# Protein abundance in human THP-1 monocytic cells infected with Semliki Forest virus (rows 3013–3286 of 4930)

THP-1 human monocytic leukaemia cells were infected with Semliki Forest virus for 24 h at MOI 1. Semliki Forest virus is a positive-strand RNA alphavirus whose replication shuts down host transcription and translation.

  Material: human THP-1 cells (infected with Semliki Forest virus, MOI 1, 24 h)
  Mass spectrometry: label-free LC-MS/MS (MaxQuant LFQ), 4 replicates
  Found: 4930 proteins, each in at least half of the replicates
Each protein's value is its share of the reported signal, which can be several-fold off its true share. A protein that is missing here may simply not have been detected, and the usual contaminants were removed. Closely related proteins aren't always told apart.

| rank | symbol | accession | name | share (ppm) |
| --- | --- | --- | --- | --- |
| 3013 | UTP6 | Q9NYH9 | U3 small nucleolar RNA-associated protein 6 homolog | 17 |
| 3014 | CNTRL | Q7Z7A1 | Centriolin | 17 |
| 3015 | EIF1AD | Q8N9N8 | Probable RNA-binding protein EIF1AD | 17 |
| 3016 | EP400 | Q96L91 | E1A-binding protein p400 | 17 |
| 3017 | PSME4 | Q14997 | Proteasome activator complex subunit 4 | 17 |
| 3018 | DENND4B | O75064 | DENN domain-containing protein 4B | 17 |
| 3019 | TARS2 | Q9BW92 | Threonine--tRNA ligase, mitochondrial | 17 |
| 3020 | MYD88 | Q99836 | Myeloid differentiation primary response protein MyD88 | 17 |
| 3021 | CNOT10 | Q9H9A5 | CCR4-NOT transcription complex subunit 10 | 17 |
| 3022 | CBX1 | P83916 | Chromobox protein homolog 1 | 17 |
| 3023 | ARID3A | Q99856 | AT-rich interactive domain-containing protein 3A | 17 |
| 3024 | PPAT | Q06203 | Amidophosphoribosyltransferase | 17 |
| 3025 | DYNLT1 | P63172 | Dynein light chain Tctex-type 1 | 17 |
| 3026 | DGLUCY | Q7Z3D6 | D-glutamate cyclase, mitochondrial | 17 |
| 3027 | KBTBD11 | O94819 | Kelch repeat and BTB domain-containing protein 11 | 17 |
| 3028 | DENR | O43583 | Density-regulated protein | 17 |
| 3029 | PRKAR2B | P31323 | cAMP-dependent protein kinase type II-beta regulatory subunit | 17 |
| 3030 | HOMER3 | Q9NSC5 | Homer protein homolog 3 | 17 |
| 3031 | FNBP1 | Q96RU3 | Formin-binding protein 1 | 17 |
| 3032 | TGOLN2 | O43493 | Trans-Golgi network integral membrane protein 2 | 17 |
| 3033 | SCYL2 | Q6P3W7 | SCY1-like protein 2 | 17 |
| 3034 | NTPCR | Q9BSD7 | Cancer-related nucleoside-triphosphatase | 17 |
| 3035 | ZNF22 | P17026 | Zinc finger protein 22 | 17 |
| 3036 | RBM34 | P42696 | RNA-binding protein 34 | 17 |
| 3037 | KIAA1143 | Q96AT1 | Uncharacterized protein KIAA1143 | 17 |
| 3038 | PTPN2 | P17706 | Tyrosine-protein phosphatase non-receptor type 2 | 17 |
| 3039 | LEMD3 | Q9Y2U8 | Inner nuclear membrane protein Man1 | 17 |
| 3040 | MCU | Q8NE86 | Calcium uniporter protein, mitochondrial | 17 |
| 3041 | PLD4 | Q96BZ4 | 5'-3' exonuclease PLD4 | 17 |
| 3042 | TRIM24 | O15164 | Transcription intermediary factor 1-alpha | 17 |
| 3043 | ERAL1 | O75616 | GTPase Era, mitochondrial | 17 |
| 3044 | DNASE2 | O00115 | Deoxyribonuclease-2-alpha | 17 |
| 3045 | SLC44A1 | Q8WWI5 | Choline transporter-like protein 1 | 17 |
| 3046 | WDR81 | Q562E7 | WD repeat-containing protein 81 | 17 |
| 3047 | LILRB4 | Q8NHJ6 | Leukocyte immunoglobulin-like receptor subfamily B member 4 | 17 |
| 3048 | TRMT5 | Q32P41 | tRNA (guanine(37)-N(1))-methyltransferase | 17 |
| 3049 | CREB1/CREM | P16220 | Cyclic AMP-responsive element-binding protein 1 | 17 |
| 3050 | PDPR | Q8NCN5 | Pyruvate dehydrogenase phosphatase regulatory subunit, mitochondrial | 17 |
| 3051 | ARFGAP1 | Q8N6T3 | ADP-ribosylation factor GTPase-activating protein 1 | 17 |
| 3052 | SURF4 | O15260 | Surfeit locus protein 4 | 16 |
| 3053 | STAT5B/STAT5A | P51692 | Signal transducer and activator of transcription 5B | 16 |
| 3054 | GOLGB1 | Q14789 | Golgin subfamily B member 1 | 16 |
| 3055 | UAP1 | Q16222 | UDP-N-acetylhexosamine pyrophosphorylase | 16 |
| 3056 | KDM2A | Q9Y2K7 | Lysine-specific demethylase 2A | 16 |
| 3057 | ZC3H7A | Q8IWR0 | Zinc finger CCCH domain-containing protein 7A | 16 |
| 3058 | PFDN4 | Q9NQP4 | Prefoldin subunit 4 | 16 |
| 3059 | GATM | P50440 | Glycine amidinotransferase, mitochondrial | 16 |
| 3060 | BRD2 | P25440 | Bromodomain-containing protein 2 | 16 |
| 3061 | WBP2 | Q969T9 | WW domain-binding protein 2 | 16 |
| 3062 | WTAP | Q15007 | Pre-mRNA-splicing regulator WTAP | 16 |
| 3063 | FHOD1 | Q9Y613 | FH1/FH2 domain-containing protein 1 | 16 |
| 3064 | IQGAP3 | Q86VI3 | Ras GTPase-activating-like protein IQGAP3 | 16 |
| 3065 | TRPV2 | Q9Y5S1 | Transient receptor potential cation channel subfamily V member 2 | 16 |
| 3066 | TCEAL3/TCEAL5 | Q969E4 | Transcription elongation factor A protein-like 3 | 16 |
| 3067 | QRICH1 | Q2TAL8 | Transcriptional regulator QRICH1 | 16 |
| 3068 | SNF8 | Q96H20 | Vacuolar-sorting protein SNF8 | 16 |
| 3069 | MORF4L1 | Q9UBU8 | Mortality factor 4-like protein 1 | 16 |
| 3070 | RASAL2 | Q9UJF2 | Ras GTPase-activating protein nGAP | 16 |
| 3071 | POLR1B | Q9H9Y6 | DNA-directed RNA polymerase I subunit RPA2 | 16 |
| 3072 | OFD1 | O75665 | Centriole and centriolar satellite protein OFD1 | 16 |
| 3073 | PPP1R2/PPP1R2B | P41236 | Protein phosphatase inhibitor 2 | 16 |
| 3074 | SPAG5 | Q96R06 | Sperm-associated antigen 5 | 16 |
| 3075 | SNUPN | O95149 | Snurportin-1 | 16 |
| 3076 | SNAP29 | O95721 | Synaptosomal-associated protein 29 | 16 |
| 3077 | NDC80 | O14777 | Kinetochore protein NDC80 homolog | 16 |
| 3078 | AP3S1 | Q92572 | AP-3 complex subunit sigma-1 | 16 |
| 3079 | EXOC2 | Q96KP1 | Exocyst complex component 2 | 16 |
| 3080 | ANAPC4 | Q9UJX5 | Anaphase-promoting complex subunit 4 | 16 |
| 3081 | TIMM23/TIMM23B | O14925 | Mitochondrial import inner membrane translocase subunit Tim23 | 16 |
| 3082 | NACC1 | Q96RE7 | Nucleus accumbens-associated protein 1 | 16 |
| 3083 | ATXN2 | Q99700 | Ataxin-2 | 16 |
| 3084 | SP110 | Q9HB58 | Sp110 nuclear body protein | 16 |
| 3085 | YIPF5 | Q969M3 | Protein YIPF5 | 16 |
| 3086 | HSPA13 | P48723 | Heat shock 70 kDa protein 13 | 16 |
| 3087 | ITPRID2 | P28290 | Protein ITPRID2 | 16 |
| 3088 | TRIP4 | Q15650 | Activating signal cointegrator 1 | 16 |
| 3089 | GABARAP/GABARAPL1 | O95166 | Gamma-aminobutyric acid receptor-associated protein | 16 |
| 3090 | SNX17 | Q15036 | Sorting nexin-17 | 16 |
| 3091 | IER3IP1 | Q9Y5U9 | Immediate early response 3-interacting protein 1 | 16 |
| 3092 | ASMTL | O95671 | Probable bifunctional dTTP/UTP pyrophosphatase/methyltransferase protein | 16 |
| 3093 | CHUK | O15111 | Inhibitor of nuclear factor kappa-B kinase subunit alpha | 16 |
| 3094 | BST2 | Q10589 | Bone marrow stromal antigen 2 | 16 |
| 3095 | UBE2E2/UBE2E3 | Q96LR5 | Ubiquitin-conjugating enzyme E2 E2 | 16 |
| 3096 | NQO2 | P16083 | Ribosyldihydronicotinamide dehydrogenase [quinone] | 16 |
| 3097 | UBXN7 | O94888 | UBX domain-containing protein 7 | 16 |
| 3098 | FAHD1 | Q6P587 | Oxaloacetate tautomerase FAHD1, mitochondrial | 16 |
| 3099 | SDSL | Q96GA7 | Serine dehydratase-like | 16 |
| 3100 | UBE2S | Q16763 | Ubiquitin-conjugating enzyme E2 S | 16 |
| 3101 | GGACT | Q9BVM4 | Gamma-glutamylaminecyclotransferase | 16 |
| 3102 | CTPS2 | Q9NRF8 | CTP synthase 2 | 16 |
| 3103 | SLC29A1 | Q99808 | Equilibrative nucleoside transporter 1 | 16 |
| 3104 | BMP8B/BMP8A | P34820 | Bone morphogenetic protein 8B | 16 |
| 3105 | PRCC | Q92733 | Proline-rich protein PRCC | 16 |
| 3106 | LAIR1 | Q6GTX8 | Leukocyte-associated immunoglobulin-like receptor 1 | 16 |
| 3107 | PCBD1 | P61457 | Pterin-4-alpha-carbinolamine dehydratase | 16 |
| 3108 | ABCD1 | P33897 | ATP-binding cassette sub-family D member 1 | 16 |
| 3109 | ZNF384 | Q8TF68 | Zinc finger protein 384 | 16 |
| 3110 | NBN | O60934 | Nibrin | 16 |
| 3111 | FOXP1 | Q9H334 | Forkhead box protein P1 | 16 |
| 3112 | SDAD1 | Q9NVU7 | Protein SDA1 homolog | 16 |
| 3113 | KIF20A | O95235 | Kinesin-like protein KIF20A | 16 |
| 3114 | SLU7 | O95391 | Pre-mRNA-splicing factor SLU7 | 16 |
| 3115 | TAOK1 | Q7L7X3 | Serine/threonine-protein kinase TAO1 | 16 |
| 3116 | ITGB5 | P18084 | Integrin beta-5 | 16 |
| 3117 | NUDT1 | P36639 | Oxidized purine nucleoside triphosphate hydrolase | 16 |
| 3118 | SELENOF | O60613 | Selenoprotein F | 16 |
| 3119 | TTN | Q8WZ42 | Titin | 16 |
| 3120 | MRPL32 | Q9BYC8 | Large ribosomal subunit protein bL32m | 16 |
| 3121 | TPRKB | Q9Y3C4 | EKC/KEOPS complex subunit TPRKB | 16 |
| 3122 | MED1 | Q15648 | Mediator of RNA polymerase II transcription subunit 1 | 15 |
| 3123 | SETX | Q7Z333 | Probable helicase senataxin | 15 |
| 3124 | HEATR5B | Q9P2D3 | HEAT repeat-containing protein 5B | 15 |
| 3125 | HTT | P42858 | Huntingtin | 15 |
| 3126 | INTS6 | Q9UL03 | Integrator complex subunit 6 | 15 |
| 3127 | RBM6 | P78332 | RNA-binding protein 6 | 15 |
| 3128 | COX20 | Q5RI15 | Cytochrome c oxidase assembly protein COX20, mitochondrial | 15 |
| 3129 | POLR1E | Q9GZS1 | DNA-directed RNA polymerase I subunit RPA49 | 15 |
| 3130 | CMSS1 | Q9BQ75 | Protein CMSS1 | 15 |
| 3131 | ARMC1 | Q9NVT9 | Armadillo repeat-containing protein 1 | 15 |
| 3132 | DCAF1 | Q9Y4B6 | DDB1- and CUL4-associated factor 1 | 15 |
| 3133 | FNTB | P49356 | Protein farnesyltransferase subunit beta | 15 |
| 3134 | GPATCH8 | Q9UKJ3 | G patch domain-containing protein 8 | 15 |
| 3135 | XRN1 | Q8IZH2 | 5'-3' exoribonuclease 1 | 15 |
| 3136 | DDX60L | Q5H9U9 | Probable ATP-dependent RNA helicase DDX60-like | 15 |
| 3137 | SEC24B | O95487 | Protein transport protein Sec24B | 15 |
| 3138 | COQ9 | O75208 | Ubiquinone biosynthesis protein COQ9, mitochondrial | 15 |
| 3139 | VIRMA | Q69YN4 | Protein virilizer homolog | 15 |
| 3140 | PTGR1 | Q14914 | Prostaglandin reductase 1 | 15 |
| 3141 | STARD9 | Q9P2P6 | StAR-related lipid transfer protein 9 | 15 |
| 3142 | BAG5 | Q9UL15 | BAG family molecular chaperone regulator 5 | 15 |
| 3143 | TIMM10 | P62072 | Mitochondrial import inner membrane translocase subunit Tim10 | 15 |
| 3144 | NFS1 | Q9Y697 | Cysteine desulfurase | 15 |
| 3145 | EFL1 | Q7Z2Z2 | Elongation factor-like GTPase 1 | 15 |
| 3146 | NCK2 | O43639 | Cytoplasmic protein NCK2 | 15 |
| 3147 | VPS18 | Q9P253 | Vacuolar protein sorting-associated protein 18 homolog | 15 |
| 3148 | COMMD8 | Q9NX08 | COMM domain-containing protein 8 | 15 |
| 3149 | DNAJC10 | Q8IXB1 | DnaJ homolog subfamily C member 10 | 15 |
| 3150 | PAAF1 | Q9BRP4 | Proteasomal ATPase-associated factor 1 | 15 |
| 3151 | CC2D1A | Q6P1N0 | Coiled-coil and C2 domain-containing protein 1A | 15 |
| 3152 | OASL | Q15646 | 2'-5'-oligoadenylate synthase-like protein | 15 |
| 3153 | TONSL | Q96HA7 | Tonsoku-like protein | 15 |
| 3154 | COPS7A | Q9UBW8 | COP9 signalosome complex subunit 7a | 15 |
| 3155 | ADAP1 | O75689 | Arf-GAP with dual PH domain-containing protein 1 | 15 |
| 3156 | MAPK9 | P45984 | Mitogen-activated protein kinase 9 | 15 |
| 3157 | POU2F1/POU2F2/POU2F3 | P14859 | POU domain, class 2, transcription factor 1 | 15 |
| 3158 | EGLN1 | Q9GZT9 | Egl nine homolog 1 | 15 |
| 3159 | LRRC41 | Q15345 | Leucine-rich repeat-containing protein 41 | 15 |
| 3160 | TRAPPC4 | Q9Y296 | Trafficking protein particle complex subunit 4 | 15 |
| 3161 | MOB3A | Q96BX8 | MOB kinase activator 3A | 15 |
| 3162 | SDHAF2 | Q9NX18 | Succinate dehydrogenase assembly factor 2, mitochondrial | 15 |
| 3163 | DOHH | Q9BU89 | Deoxyhypusine hydroxylase | 15 |
| 3164 | MICALL1 | Q8N3F8 | MICAL-like protein 1 | 15 |
| 3165 | FN3KRP | Q9HA64 | Ketosamine-3-kinase | 15 |
| 3166 | VPS51 | Q9UID3 | Vacuolar protein sorting-associated protein 51 homolog | 15 |
| 3167 | METTL3 | Q86U44 | N(6)-adenosine-methyltransferase catalytic subunit METTL3 | 15 |
| 3168 | GPSM3 | Q9Y4H4 | G-protein-signaling modulator 3 | 15 |
| 3169 | FAM91A1 | Q658Y4 | Protein FAM91A1 | 15 |
| 3170 | ACSL5 | Q9ULC5 | Long-chain-fatty-acid--CoA ligase 5 | 15 |
| 3171 | GALT | P07902 | Galactose-1-phosphate uridylyltransferase | 15 |
| 3172 | ADPRS | Q9NX46 | ADP-ribosylhydrolase ARH3 | 15 |
| 3173 | BRK1 | Q8WUW1 | Protein BRICK1 | 15 |
| 3174 | INTS9 | Q9NV88 | Integrator complex subunit 9 | 15 |
| 3175 | TTC4 | O95801 | Tetratricopeptide repeat protein 4 | 15 |
| 3176 | FAM162A | Q96A26 | Protein FAM162A | 15 |
| 3177 | TMEM11 | P17152 | Transmembrane protein 11, mitochondrial | 15 |
| 3178 | SPN | P16150 | Leukosialin | 15 |
| 3179 | HDHD2 | Q9H0R4 | Haloacid dehalogenase-like hydrolase domain-containing protein 2 | 15 |
| 3180 | FRY | Q5TBA9 | Protein furry homolog | 15 |
| 3181 | CDC123 | O75794 | Translation initiation factor eIF2 assembly protein | 15 |
| 3182 | TIMELESS | Q9UNS1 | Protein timeless homolog | 15 |
| 3183 | GTF2E2 | P29084 | Transcription initiation factor IIE subunit beta | 15 |
| 3184 | NT5DC3 | Q86UY8 | 5'-nucleotidase domain-containing protein 3 | 15 |
| 3185 | PLBD2 | Q8NHP8 | Putative phospholipase B-like 2 | 15 |
| 3186 | CHMP5 | Q9NZZ3 | Charged multivesicular body protein 5 | 15 |
| 3187 | MRPL41 | Q8IXM3 | Large ribosomal subunit protein mL41 | 15 |
| 3188 | REL | Q04864 | Proto-oncogene c-Rel | 15 |
| 3189 | PPP2R5E | Q16537 | Serine/threonine-protein phosphatase 2A 56 kDa regulatory subunit epsilon isoform | 15 |
| 3190 | AURKB | Q96GD4 | Aurora kinase B | 15 |
| 3191 | ARMCX3 | Q9UH62 | Armadillo repeat-containing X-linked protein 3 | 15 |
| 3192 | DCP1A | Q9NPI6 | mRNA-decapping enzyme 1A | 15 |
| 3193 | PSMB9 | P28065 | Proteasome subunit beta type-9 | 15 |
| 3194 | MMGT1 | Q8N4V1 | ER membrane protein complex subunit 5 | 14 |
| 3195 | F10 | P00742 | Coagulation factor X | 14 |
| 3196 | WASHC4 | Q2M389 | WASH complex subunit 4 | 14 |
| 3197 | JAK1 | P23458 | Tyrosine-protein kinase JAK1 | 14 |
| 3198 | CYP51A1 | Q16850 | Lanosterol 14-alpha demethylase | 14 |
| 3199 | AKAP8L | Q9ULX6 | A-kinase anchor protein 8-like | 14 |
| 3200 | SLC2A5 | P22732 | Solute carrier family 2, facilitated glucose transporter member 5 | 14 |
| 3201 | MT-ATP8 | P03928 | ATP synthase F(0) complex subunit 8 | 14 |
| 3202 | DNAJB12 | Q9NXW2 | DnaJ homolog subfamily B member 12 | 14 |
| 3203 | FKBP15 | Q5T1M5 | FK506-binding protein 15 | 14 |
| 3204 | STAMBP | O95630 | STAM-binding protein | 14 |
| 3205 | NTMT1 | Q9BV86 | N-terminal Xaa-Pro-Lys N-methyltransferase 1 | 14 |
| 3206 | FLYWCH2 | Q96CP2 | FLYWCH family member 2 | 14 |
| 3207 | SPPL2A | Q8TCT8 | Signal peptide peptidase-like 2A | 14 |
| 3208 | GPATCH4 | Q5T3I0 | G patch domain-containing protein 4 | 14 |
| 3209 | PPP3R1 | P63098 | Calcineurin subunit B type 1 | 14 |
| 3210 | WARS2 | Q9UGM6 | Tryptophan--tRNA ligase, mitochondrial | 14 |
| 3211 | PCID2 | Q5JVF3 | PCI domain-containing protein 2 | 14 |
| 3212 | RGS14 | O43566 | Regulator of G-protein signaling 14 | 14 |
| 3213 | CHMP6 | Q96FZ7 | Charged multivesicular body protein 6 | 14 |
| 3214 | CWC27 | Q6UX04 | Spliceosome-associated protein CWC27 homolog | 14 |
| 3215 | NDUFA3 | O95167 | NADH dehydrogenase [ubiquinone] 1 alpha subcomplex subunit 3 | 14 |
| 3216 | MED15 | Q96RN5 | Mediator of RNA polymerase II transcription subunit 15 | 14 |
| 3217 | IMP3 | Q9NV31 | U3 small nucleolar ribonucleoprotein protein IMP3 | 14 |
| 3218 | MRM3 | Q9HC36 | rRNA methyltransferase 3, mitochondrial | 14 |
| 3219 | GALK2 | Q01415 | N-acetylgalactosamine kinase | 14 |
| 3220 | DDX55 | Q8NHQ9 | ATP-dependent RNA helicase DDX55 | 14 |
| 3221 | HEXIM1 | O94992 | Protein HEXIM1 | 14 |
| 3222 | ZNF516 | Q92618 | Zinc finger protein 516 | 14 |
| 3223 | SIL1 | Q9H173 | Nucleotide exchange factor SIL1 | 14 |
| 3224 | MPDU1 | O75352 | Mannose-P-dolichol utilization defect 1 protein | 14 |
| 3225 | SOAT1 | P35610 | Sterol O-acyltransferase 1 | 14 |
| 3226 | GNL1 | P36915 | Guanine nucleotide-binding protein-like 1 | 14 |
| 3227 | LYST | Q99698 | Lysosomal-trafficking regulator | 14 |
| 3228 | INF2 | Q27J81 | Inverted formin-2 | 14 |
| 3229 | MTPAP | Q9NVV4 | Poly(A) RNA polymerase, mitochondrial | 14 |
| 3230 | MAP2K4 | P45985 | Dual specificity mitogen-activated protein kinase kinase 4 | 14 |
| 3231 | YTHDF1 | Q9BYJ9 | YTH domain-containing family protein 1 | 14 |
| 3232 | C8orf82 | Q6P1X6 | UPF0598 protein C8orf82 | 14 |
| 3233 | F11R | Q9Y624 | Junctional adhesion molecule A | 14 |
| 3234 | PTP4A2 | Q12974 | Protein tyrosine phosphatase type IVA 2 | 14 |
| 3235 | NXN | Q6DKJ4 | Nucleoredoxin | 14 |
| 3236 | WIPI2 | Q9Y4P8 | WD repeat domain phosphoinositide-interacting protein 2 | 14 |
| 3237 | QTRT1 | Q9BXR0 | Queuine tRNA-ribosyltransferase catalytic subunit 1 | 14 |
| 3238 | DHRS7B | Q6IAN0 | Dehydrogenase/reductase SDR family member 7B | 14 |
| 3239 | BAZ2A | Q9UIF9 | Bromodomain adjacent to zinc finger domain protein 2A | 14 |
| 3240 | SPATS2L | Q9NUQ6 | SPATS2-like protein | 14 |
| 3241 | RPF1 | Q9H9Y2 | Ribosome production factor 1 | 14 |
| 3242 | PAK1IP1 | Q9NWT1 | p21-activated protein kinase-interacting protein 1 | 14 |
| 3243 | TP53BP1 | Q12888 | TP53-binding protein 1 | 14 |
| 3244 | MRPL42 | Q9Y6G3 | Large ribosomal subunit protein mL42 | 14 |
| 3245 | SPI1 | P17947 | Transcription factor PU.1 | 14 |
| 3246 | NLE1 | Q9NVX2 | Notchless protein homolog 1 | 14 |
| 3247 | MBD2 | Q9UBB5 | Methyl-CpG-binding domain protein 2 | 14 |
| 3248 | OS9 | Q13438 | Protein OS-9 | 14 |
| 3249 | ZMYM4 | Q5VZL5 | Zinc finger MYM-type protein 4 | 14 |
| 3250 | PDP1 | Q9P0J1 | [Pyruvate dehydrogenase [acetyl-transferring]]-phosphatase 1, mitochondrial | 14 |
| 3251 | PIGK | Q92643 | GPI-anchor transamidase | 14 |
| 3252 | CDK9 | P50750 | Cyclin-dependent kinase 9 | 14 |
| 3253 | ZNRD2 | O60232 | Protein ZNRD2 | 14 |
| 3254 | COIL | P38432 | Coilin | 14 |
| 3255 | MIA2 | Q96PC5 | Melanoma inhibitory activity protein 2 | 14 |
| 3256 | RPP40 | O75818 | Ribonuclease P protein subunit p40 | 14 |
| 3257 | PI4KA | P42356 | Phosphatidylinositol 4-kinase alpha | 14 |
| 3258 | AVEN | Q9NQS1 | Cell death regulator Aven | 14 |
| 3259 | PIK3CB | P42338 | Phosphatidylinositol 4,5-bisphosphate 3-kinase catalytic subunit beta isoform | 14 |
| 3260 | GBA1 | P04062 | Lysosomal acid glucosylceramidase | 14 |
| 3261 | URM1 | Q9BTM9 | Ubiquitin-related modifier 1 | 14 |
| 3262 | RXRB/RXRG | P28702 | Retinoic acid receptor RXR-beta | 14 |
| 3263 | CAMK2G | Q13555 | Calcium/calmodulin-dependent protein kinase type II subunit gamma | 14 |
| 3264 | GABARAPL2 | P60520 | Gamma-aminobutyric acid receptor-associated protein-like 2 | 14 |
| 3265 | MTF2 | Q9Y483 | Metal-response element-binding transcription factor 2 | 14 |
| 3266 | GOLPH3L | Q9H4A5 | Golgi phosphoprotein 3-like | 14 |
| 3267 | IFITM3/IFITM1 | Q01628 | Interferon-induced transmembrane protein 3 | 14 |
| 3268 | TXNL4A | P83876 | Thioredoxin-like protein 4A | 14 |
| 3269 | SEC61G | P60059 | Protein transport protein Sec61 subunit gamma | 14 |
| 3270 | SPC24 | Q8NBT2 | Kinetochore protein Spc24 | 14 |
| 3271 | LUC7L | Q9NQ29 | Putative RNA-binding protein Luc7-like 1 | 14 |
| 3272 | MPHOSPH10 | O00566 | U3 small nucleolar ribonucleoprotein protein MPP10 | 14 |
| 3273 | PRCP | P42785 | Lysosomal Pro-X carboxypeptidase | 14 |
| 3274 | LANCL1 | O43813 | Glutathione S-transferase LANCL1 | 14 |
| 3275 | DAGLB | Q8NCG7 | Diacylglycerol lipase-beta | 14 |
| 3276 | UPF3B | Q9BZI7 | Regulator of nonsense transcripts 3B | 14 |
| 3277 | SLC25A15 | Q9Y619 | Mitochondrial ornithine transporter 1 | 14 |
| 3278 | ARL6IP4 | Q66PJ3 | ADP-ribosylation factor-like protein 6-interacting protein 4 | 14 |
| 3279 | TSC22D4 | Q9Y3Q8 | TSC22 domain family protein 4 | 14 |
| 3280 | MRPS35 | P82673 | Small ribosomal subunit protein mS35 | 14 |
| 3281 | CTTNBP2NL | Q9P2B4 | CTTNBP2 N-terminal-like protein | 14 |
| 3282 | HELLS | Q9NRZ9 | Lymphoid-specific helicase | 14 |
| 3283 | UBXN4 | Q92575 | UBX domain-containing protein 4 | 14 |
| 3284 | PLCG1 | P19174 | 1-phosphatidylinositol 4,5-bisphosphate phosphodiesterase gamma-1 | 14 |
| 3285 | FCHSD1 | Q86WN1 | F-BAR and double SH3 domains protein 1 | 14 |
| 3286 | TMEM192 | Q8IY95 | Transmembrane protein 192 | 14 |